CYP19A1 (Aromatase) in Homo sapiens [P11511]

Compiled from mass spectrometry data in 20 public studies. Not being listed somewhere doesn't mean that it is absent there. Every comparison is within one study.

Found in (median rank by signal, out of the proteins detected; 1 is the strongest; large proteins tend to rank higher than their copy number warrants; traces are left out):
- placental villi  no. 50 of 3200 (1 study)
- placental villi (Homo sapiens with Zika virus)  no. 52 of 3200 (1 study)
- granulosa cells  no. 200 of 4000 (4 studies, 97 to 450)
- placenta  no. 160 of 1600 (3 studies, 140 to 680)
- chorionic villi  no. 150 of 1100 (2 studies, 33 to 270)
- placenta barrier model  no. 410 of 7000 (1 study)
- OMM2.3 cells  no. 1500 of 3300 (1 study)
- decidua  no. 1100 of 1900 (1 study)
- embryoid bodies  no. 3000 of 8900 (1 study)
- foreskin fibroblasts  no. 5400 of 8800 (1 study)
- embryonic stem cells  no. 5700 of 8900 (1 study)
- lymphoma cell lines  no. 6200 of 9100 (1 study)

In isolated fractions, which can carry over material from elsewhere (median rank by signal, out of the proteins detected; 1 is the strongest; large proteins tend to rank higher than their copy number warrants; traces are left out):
- placenta, extracellular matrix  no. 140 of 1100 (1 study)

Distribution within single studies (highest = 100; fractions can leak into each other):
- embryoid bodies 100, foreskin fibroblasts 33, embryonic stem cells 26

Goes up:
- embryoid body differentiation vs undifferentiated stem cells, in embryoid bodies differentiated from human HS980 embryonic stem cells vs human HS980 embryonic stem cells: 3.8x (n=3)
- doxycycline-induced CDS2 knockout vs DMSO vehicle, in human MP41 uveal melanoma cells expressing Cas9 with a doxycycline-inducible CDS2 sgRNA: 1.4x (n=3)
- RMC-7977 (168 h) vs DMSO, in human PANC-1 pancreatic cancer cells: 1.9x (n=3)

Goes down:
- PRMT6 knockout vs none, both in JMJD5 knockout cells, in human HepG2 cells: 1.7x (n=3)
- MVA infection (12 h) vs mock-infected (12 h), in PMA-differentiated human THP-1 macrophages: 2.7x (n=2)
- MVA infection with cytosine arabinoside (12 h) vs mock-infected (12 h), in PMA-differentiated human THP-1 macrophages: 3x (n=2)